## PP_0182 – Uncharacterized protein in Pseudomonas putida

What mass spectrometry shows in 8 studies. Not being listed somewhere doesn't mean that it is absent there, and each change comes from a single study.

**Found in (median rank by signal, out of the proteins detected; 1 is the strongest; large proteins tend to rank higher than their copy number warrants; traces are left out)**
* cultured cells [no. 1200 of 2000 (6 studies, 1100 to 1500)]

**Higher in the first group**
* 0.2 mM NaF vs no NaF in crcB deletion [Pseudomonas putida KT2440 cells in early exponential growth]: 2.5x (n=3)

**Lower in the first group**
* CRISPRi PP_0814+PP_0815+PP_1506 vs control strain [Pseudomonas putida KT2440 CRISPRi strains engineered for isoprenol production]: 1.9x (n=3)
* 50 uM PQQ vs DMSO, start-phase culture [Pseudomonas putida KT2440 cells]: 3.6x (n=4)